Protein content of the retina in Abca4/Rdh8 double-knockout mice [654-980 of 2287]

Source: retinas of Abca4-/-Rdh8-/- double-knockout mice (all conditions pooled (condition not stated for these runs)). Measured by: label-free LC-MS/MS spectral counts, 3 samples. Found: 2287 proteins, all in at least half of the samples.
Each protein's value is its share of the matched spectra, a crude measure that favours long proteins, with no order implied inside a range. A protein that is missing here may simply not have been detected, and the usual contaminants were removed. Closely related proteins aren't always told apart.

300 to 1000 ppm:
- Aarsd1 (Alanyl-tRNA editing protein Aarsd1)
- Abcf1 (ATP-binding cassette sub-family F member 1)
- Acad8 (Isobutyryl-CoA dehydrogenase, mitochondrial)
- Acat2 (Acetyl-CoA acetyltransferase, cytosolic)
- Actl6a (Actin-like protein 6A)
- Actr10 (Actin-related protein 10)
- Add2 (Beta-adducin)
- Adk (Adenosine kinase)
- Adnp (Activity-dependent neuroprotector homeobox protein)
- Adsl (Adenylosuccinate lyase)
- Adss1 (Adenylosuccinate synthetase isozyme 1)
- Aip (AH receptor-interacting protein)
- Akr7a2 (Aflatoxin B1 aldehyde reductase member 2)
- Alad (Delta-aminolevulinic acid dehydratase)
- Aldh2 (Aldehyde dehydrogenase, mitochondrial)
- Aldh3a2 (Aldehyde dehydrogenase family 3 member A2)
- Aldh6a1 (Methylmalonate-semialdehyde/malonate-semialdehyde dehydrogenase [acylating], mitochondrial)
- Alyref (THO complex subunit 4)
- Ampd2 (AMP deaminase 2)
- Anxa7 (Annexin A7)
- Ap3m2 (AP-3 complex subunit mu-2)
- Apoa1 (Apolipoprotein A-I)
- Arfgap2 (ADP-ribosylation factor GTPase-activating protein 2)
- Arhgap1 (Rho GTPase-activating protein 1)
- Arhgdia (Rho GDP-dissociation inhibitor 1)
- Arl8a (ADP-ribosylation factor-like protein 8A)
- Arpc1a (Actin-related protein 2/3 complex subunit 1A)
- Arvcf (Splicing regulator ARVCF)
- Asl (Argininosuccinate lyase)
- Atp1b3 (Sodium/potassium-transporting ATPase subunit beta-3)
- Atp8a2 (Phospholipid-transporting ATPase IB)
- Bag6 (Large proline-rich protein BAG6)
- Bbs2 (BBSome complex member BBS2)
- Bbs9 (Protein PTHB1)
- Bcat1 (Branched-chain-amino-acid aminotransferase, cytosolic)
- Blvra (Biliverdin reductase A)
- Bsn (Protein bassoon)
- C1qbp (Complement component 1 Q subcomponent-binding protein, mitochondrial)
- Cacna2d2 (Voltage-dependent calcium channel subunit alpha-2/delta-2)
- Cacybp (Calcyclin-binding protein)
- Capn2 (Calpain-2 catalytic subunit)
- Cars1 (Cysteine--tRNA ligase, cytoplasmic)
- Caskin1 (Caskin-1)
- Cdc37 (Hsp90 co-chaperone Cdc37)
- Cdc42ep4 (Cdc42 effector protein 4)
- Cdh2 (Cadherin-2)
- Cdk5 (Cyclin-dependent kinase 5)
- Ciapin1 (Anamorsin)
- Cisd1 (CDGSH iron-sulfur domain-containing protein 1)
- Ckm (Creatine kinase M-type)
- Clasp1 (CLIP-associating protein 1)
- Clic6 (Chloride intracellular channel protein 6)
- Cltb (Clathrin light chain B)
- Clu (Clusterin)
- Cope (Coatomer subunit epsilon)
- Copg2 (Coatomer subunit gamma-2)
- Cops3 (COP9 signalosome complex subunit 3)
- Coro1c (Coronin-1C)
- Cox4i1 (Cytochrome c oxidase subunit 4 isoform 1, mitochondrial)
- Cox5b (Cytochrome c oxidase subunit 5B, mitochondrial)
- Cpne6 (Copine-6)
- Cpox (Oxygen-dependent coproporphyrinogen-III oxidase, mitochondrial)
- Cpsf6 (Cleavage and polyadenylation specificity factor subunit 6)
- Cpsf7 (Cleavage and polyadenylation specificity factor subunit 7)
- Cpt2 (Carnitine O-palmitoyltransferase 2, mitochondrial)
- Ctsb (Cathepsin B)
- Cul4a (Cullin-4A)
- Cyb5b (Cytochrome b5 type B)
- Cyb5r3 (NADH-cytochrome b5 reductase 3)
- Cyc1 (Cytochrome c1, heme protein, mitochondrial)
- Dazap1 (DAZ-associated protein 1)
- Dbnl (Drebrin-like protein)
- Dctn4 (Dynactin subunit 4)
- Ddah2 (Putative hydrolase DDAH2)
- Ddost (Dolichyl-diphosphooligosaccharide--protein glycosyltransferase 48 kDa subunit)
- Ddt (D-dopachrome decarboxylase)
- Ddx21 (Nucleolar RNA helicase 2)
- Dek (Protein DEK)
- Dis3 (Exosome complex exonuclease RRP44)
- Dkc1 (H/ACA ribonucleoprotein complex subunit DKC1)
- Dnajc9 (DnaJ homolog subfamily C member 9)
- Dusp3 (Dual specificity protein phosphatase 3)
- Echs1 (Enoyl-CoA hydratase, mitochondrial)
- Ehd3 (EH domain-containing protein 3)
- Eif3i (Eukaryotic translation initiation factor 3 subunit I)
- Eif4g1 (Eukaryotic translation initiation factor 4 gamma 1)
- Eif4g2 (Eukaryotic translation initiation factor 4 gamma 2)
- Eif4g3 (Eukaryotic translation initiation factor 4 gamma 3)
- Elmod2 (ELMO domain-containing protein 2)
- Esrrb (Steroid hormone receptor ERR2)
- Ezr (Ezrin)
- Fahd2a (Oxaloacetate tautomerase Fahd2a, mitochondrial)
- Faim (Fas apoptotic inhibitory molecule 1)
- Fam120c (Constitutive coactivator of PPAR-gamma-like protein 2)
- Fbxo2 (F-box only protein 2)
- Fkbp3 (Peptidyl-prolyl cis-trans isomerase FKBP3)
- Fkbp8 (Peptidyl-prolyl cis-trans isomerase FKBP8)
- Flna (Filamin-A)
- Gad2 (Glutamate decarboxylase 2)
- Gart (Trifunctional purine biosynthetic protein adenosine-3)
- Gatd3 (Glutamine amidotransferase-like class 1 domain-containing protein 3, mitochondrial)
- Get3 (ATPase GET3)
- Glrx3 (Glutaredoxin-3)
- Gnaq (Guanine nucleotide-binding protein G(q) subunit alpha)
- Gnat2 (Guanine nucleotide-binding protein G(t) subunit alpha-2)
- Gnl1 (Guanine nucleotide-binding protein-like 1)
- Gorasp2 (Golgi reassembly-stacking protein 2)
- Gpd1l (Glycerol-3-phosphate dehydrogenase 1-like protein)
- Gprin1 (G protein-regulated inducer of neurite outgrowth 1)
- Grhpr (Glyoxylate reductase/hydroxypyruvate reductase)
- Gripap1 (GRIP1-associated protein 1)
- Gstt1 (Glutathione S-transferase theta-1)
- Gtf2b (Transcription initiation factor IIB)
- H1-2 (Histone H1.2)
- Hacd3 (Very-long-chain (3R)-3-hydroxyacyl-CoA dehydratase 3)
- Hadh (Hydroxyacyl-coenzyme A dehydrogenase, mitochondrial)
- Hadhb (Trifunctional enzyme subunit beta, mitochondrial)
- Hagh (Hydroxyacylglutathione hydrolase, mitochondrial)
- Hars1 (Histidine--tRNA ligase, cytoplasmic)
- Hcn1 (Potassium/sodium hyperpolarization-activated cyclic nucleotide-gated channel 1)
- Hdgfl2 (Hepatoma-derived growth factor-related protein 2)
- Hdhd2 (Haloacid dehalogenase-like hydrolase domain-containing protein 2)
- Hgs (Hepatocyte growth factor-regulated tyrosine kinase substrate)
- Hibch (3-hydroxyisobutyryl-CoA hydrolase, mitochondrial)
- Hint1 (Adenosine 5'-monophosphoramidase HINT1)
- Hmga1 (High mobility group protein HMG-I/HMG-Y)
- Hmgcs1 (Hydroxymethylglutaryl-CoA synthase, cytoplasmic)
- Hnrnpab (Heterogeneous nuclear ribonucleoprotein A/B)
- Hnrnph2 (Heterogeneous nuclear ribonucleoprotein H2)
- Hook3 (Protein Hook homolog 3)
- Hpx (Hemopexin)
- Hsd17b4 (Peroxisomal multifunctional enzyme type 2)
- Hsd17b8 ((3R)-3-hydroxyacyl-CoA dehydrogenase)
- Impa1 (Inositol monophosphatase 1)
- Inpp1 (Inositol polyphosphate 1-phosphatase)
- Itpa (Inosine triphosphate pyrophosphatase)
- Kars1 (Lysine--tRNA ligase)
- Khdrbs1 (KH domain-containing, RNA-binding, signal transduction-associated protein 1)
- Kif5c (Kinesin heavy chain isoform 5C)
- Lgals1 (Galectin-1)
- Lgalsl (Galectin-related protein)
- Lonp1 (Lon protease homolog, mitochondrial)
- Lrba (Lipopolysaccharide-responsive and beige-like anchor protein)
- Lrrc47 (Leucine-rich repeat-containing protein 47)
- Lrrc59 (Leucine-rich repeat-containing protein 59)
- Lsamp (Limbic system-associated membrane protein)
- Map2k1 (Dual specificity mitogen-activated protein kinase kinase 1)
- Mapre1 (Microtubule-associated protein RP/EB family member 1)
- Mapre3 (Microtubule-associated protein RP/EB family member 3)
- Mcu (Calcium uniporter protein, mitochondrial)
- Memo1 (Protein MEMO1)
- Metap2 (Methionine aminopeptidase 2)
- Mfge8 (Lactadherin)
- Mif (Macrophage migration inhibitory factor)
- Mpi (Mannose-6-phosphate isomerase)
- Mtch2 (Mitochondrial carrier homolog 2)
- Mthfd1 (C-1-tetrahydrofolate synthase, cytoplasmic)
- Mtpn (Myotrophin)
- Mtrex (Exosome RNA helicase MTR4)
- Nae1 (NEDD8-activating enzyme E1 regulatory subunit)
- Nampt (Nicotinamide phosphoribosyltransferase)
- Nans (N-acetylneuraminate-9-phosphate synthase)
- Nap1l4 (Nucleosome assembly protein 1-like 4)
- Naxd (ATP-dependent (S)-NAD(P)H-hydrate dehydratase)
- Naxe (NAD(P)H-hydrate epimerase)
- Ncam2 (Neural cell adhesion molecule 2)
- Nceh1 (Neutral cholesterol ester hydrolase 1)
- Ncln (BOS complex subunit NCLN)
- Ncoa5 (Nuclear receptor coactivator 5)
- Ndrg1 (Protein NDRG1)
- Ndufa12 (NADH dehydrogenase [ubiquinone] 1 alpha subcomplex subunit 12)
- Ndufa5 (NADH dehydrogenase [ubiquinone] 1 alpha subcomplex subunit 5)
- Ndufb7 (NADH dehydrogenase [ubiquinone] 1 beta subcomplex subunit 7)
- Ndufv2 (NADH dehydrogenase [ubiquinone] flavoprotein 2, mitochondrial)
- Nebl (LIM zinc-binding domain-containing Nebulette)
- Nefl (Neurofilament light polypeptide)
- Nefm (Neurofilament medium polypeptide)
- Nherf1 (Na(+)/H(+) exchange regulatory cofactor NHE-RF1)
- Nit2 (Omega-amidase NIT2)
- Nmt1 (Glycylpeptide N-tetradecanoyltransferase 1)
- Nop56 (Nucleolar protein 56)
- Nop58 (Nucleolar protein 58)
- Nr2e3 (Photoreceptor-specific nuclear receptor)
- Nt5e (5'-nucleotidase)
- Ntm (Neurotrimin)
- Nucb1 (Nucleobindin-1)
- Ola1 (Obg-like ATPase 1)
- Opn1sw (Short-wave-sensitive opsin 1)
- Pacs1 (Phosphofurin acidic cluster sorting protein 1)
- Padi2 (Protein-arginine deiminase type-2)
- Pafah1b2 (Platelet-activating factor acetylhydrolase IB subunit alpha2)
- Pafah1b3 (Platelet-activating factor acetylhydrolase IB subunit alpha1)
- Paics (Bifunctional phosphoribosylaminoimidazole carboxylase/phosphoribosylaminoimidazole succinocarboxamide synthetase)
- Palm (Paralemmin-1)
- Pals2 (Protein PALS2)
- Pc (Pyruvate carboxylase, mitochondrial)
- Pcbp2 (Poly(rC)-binding protein 2)
- Pcmt1 (Protein-L-isoaspartate(D-aspartate) O-methyltransferase)
- Pcnp (PEST proteolytic signal-containing nuclear protein)
- Pdia6 (Protein disulfide-isomerase A6)
- Pdlim5 (PDZ and LIM domain protein 5)
- Pds5b (Sister chromatid cohesion protein PDS5 homolog B)
- Pea15 (Astrocytic phosphoprotein PEA-15)
- Pfkfb2 (6-phosphofructo-2-kinase/fructose-2,6-bisphosphatase 2)
- Pgls (6-phosphogluconolactonase)
- Pgp (Glycerol-3-phosphate phosphatase)
- Pgrmc1 (Membrane-associated progesterone receptor component 1)
- Phgdh (D-3-phosphoglycerate dehydrogenase)
- Pi4ka (Phosphatidylinositol 4-kinase alpha)
- Picalm (Phosphatidylinositol-binding clathrin assembly protein)
- Pip5k1c (Phosphatidylinositol 4-phosphate 5-kinase type-1 gamma)
- Plrg1 (Pleiotropic regulator 1)
- Plxnb2 (Plexin-B2)
- Pnn (Pinin)
- Pnp (Purine nucleoside phosphorylase)
- Por (NADPH--cytochrome P450 reductase)
- Ppa2 (Inorganic pyrophosphatase 2, mitochondrial)
- Ppib (Peptidyl-prolyl cis-trans isomerase B)
- Ppm1g (Protein phosphatase 1G)
- Ppp2r5e (Serine/threonine-protein phosphatase 2A 56 kDa regulatory subunit epsilon isoform)
- Ppp6r3 (Serine/threonine-protein phosphatase 6 regulatory subunit 3)
- Prdx3 (Thioredoxin-dependent peroxide reductase, mitochondrial)
- Prepl (Prolyl endopeptidase-like)
- Prkar1a (cAMP-dependent protein kinase type I-alpha regulatory subunit)
- Prmt5 (Protein arginine N-methyltransferase 5)
- Prpf4 (U4/U6 small nuclear ribonucleoprotein Prp4)
- Prpf6 (Pre-mRNA-processing factor 6)
- Prpsap2 (Phosphoribosyl pyrophosphate synthase-associated protein 2)
- Prxl2a (Peroxiredoxin-like 2A)
- Psap (Prosaposin)
- Psmb6 (Proteasome subunit beta type-6)
- Psmd12 (26S proteasome non-ATPase regulatory subunit 12)
- Psme1 (Proteasome activator complex subunit 1)
- Ptbp1 (Polypyrimidine tract-binding protein 1)
- Ptges2 (Prostaglandin E synthase 2)
- Ptma (Prothymosin alpha)
- Pura (Transcriptional activator protein Pur-alpha)
- Pycr3 (Pyrroline-5-carboxylate reductase 3)
- Rab1b (Ras-related protein Rab-1B)
- Rab21 (Ras-related protein Rab-21)
- Rab5c (Ras-related protein Rab-5C)
- Raly (RNA-binding protein Raly)
- Rangap1 (Ran GTPase-activating protein 1)
- Rcn1 (Reticulocalbin-1)
- Reep6 (Receptor expression-enhancing protein 6)
- Relch (RAB11-binding protein RELCH)
- Rgs6 (Regulator of G-protein signaling 6)
- Rgs9bp (Regulator of G-protein signaling 9-binding protein)
- Rida (2-iminobutanoate/2-iminopropanoate deaminase)
- Rnmt (mRNA cap guanine-N(7) methyltransferase)
- Rnpep (Aminopeptidase B)
- Rp1l1 (Retinitis pigmentosa 1-like 1 protein)
- Rpl5 (Large ribosomal subunit protein uL18)
- Rplp2 (Large ribosomal subunit protein P2)
- Rpn2 (Dolichyl-diphosphooligosaccharide--protein glycosyltransferase subunit 2)
- Rps2 (Small ribosomal subunit protein uS5)
- Rps5 (Small ribosomal subunit protein uS7)
- Rs1 (Retinoschisin)
- RtcA (RNA 3'-terminal phosphate cyclase)
- Sacm1l (Phosphatidylinositol-3-phosphatase SAC1)
- Sarnp (SAP domain-containing ribonucleoprotein)
- Sart1 (U4/U6.U5 tri-snRNP-associated protein 1)
- Scamp1 (Secretory carrier-associated membrane protein 1)
- Scrn3 (Secernin-3)
- Sdhb (Succinate dehydrogenase [ubiquinone] iron-sulfur subunit, mitochondrial)
- Sec13 (Protein SEC13 homolog)
- Sec14l2 (SEC14-like protein 2)
- Sec23ip (SEC23-interacting protein)
- Sec24c (SEC24 homolog C, COPII coat complex component)
- Serpina1d (Alpha-1-antitrypsin 1-4)
- Set (Protein SET)
- Sf1 (Splicing factor 1)
- Sfxn1 (Sideroflexin-1)
- Sfxn3 (Sideroflexin-3)
- Sirpa (Tyrosine-protein phosphatase non-receptor type substrate 1)
- Slc17a7 (Vesicular glutamate transporter 1)
- Slc2a1 (Solute carrier family 2, facilitated glucose transporter member 1)
- Slc38a3 (Sodium-coupled neutral amino acid transporter 3)
- Slc4a7 (Sodium bicarbonate cotransporter 3)
- Sms (Spermine synthase)
- Smug1 (Single-strand selective monofunctional uracil DNA glycosylase)
- Snca (Alpha-synuclein)
- Sncb (Beta-synuclein)
- Snrnp70 (U1 small nuclear ribonucleoprotein 70 kDa)
- Snrpa (U1 small nuclear ribonucleoprotein A)
- Snrpa1 (U2 small nuclear ribonucleoprotein A')
- Sntb1 (Beta-1-syntrophin)
- Snw1 (SNW domain-containing protein 1)
- Snx2 (Sorting nexin-2)
- Sod2 (Superoxide dismutase [Mn], mitochondrial)
- Son (Protein SON)
- Srprb (Signal recognition particle receptor subunit beta)
- Srsf4 (Serine/arginine-rich splicing factor 4)
- Stoml2 (Stomatin-like protein 2, mitochondrial)
- Strbp (Spermatid perinuclear RNA-binding protein)
- Sugp2 (SURP and G-patch domain-containing protein 2)
- Supt16h (FACT complex subunit SPT16)
- Syn2 (Synapsin-2)
- Syp (Synaptophysin)
- Tcerg1 (Transcription elongation regulator 1)
- Tfg (TFG protein)
- Thumpd1 (THUMP domain-containing protein 1)
- Thy1 (Thy-1 membrane glycoprotein)
- Tm9sf2 (Transmembrane 9 superfamily member 2)
- Tmed10 (Transmembrane emp24 domain-containing protein 10)
- Tmod2 (Tropomodulin-2)
- Tmpo (Lamina-associated polypeptide 2, isoforms alpha/zeta)
- Tmx1 (Thioredoxin-related transmembrane protein 1)
- Tomm40 (Mitochondrial import receptor subunit TOM40 homolog)
- Top1 (DNA topoisomerase 1)
- Tpm3-rs7 (Tropomyosin 3, related sequence 7)
- Tpm4 (Tropomyosin alpha-4 chain)
- Txndc5 (Thioredoxin domain-containing protein 5)
- Txnl1 (Thioredoxin-like protein 1)
- Txnrd1 (Thioredoxin reductase 1, cytoplasmic)
- Ube3a (Ubiquitin-protein ligase E3A)
- Uchl3 (Ubiquitin carboxyl-terminal hydrolase isozyme L3)
- Ugp2 (UTP--glucose-1-phosphate uridylyltransferase)
- Uqcrfs1 (Cytochrome b-c1 complex subunit Rieske, mitochondrial)
- Usp14 (Ubiquitin carboxyl-terminal hydrolase 14)
- Vamp2 (Vesicle-associated membrane protein 2)
- Vapa (Vesicle-associated membrane protein-associated protein A)
- Wars1 (Tryptophan--tRNA ligase, cytoplasmic)
- Wdfy1 (WD repeat and FYVE domain-containing protein 1)
- Xrn2 (5'-3' exoribonuclease 2)
- Ybx3 (Y-box-binding protein 3)
- Znf385a (Zinc finger protein 385A)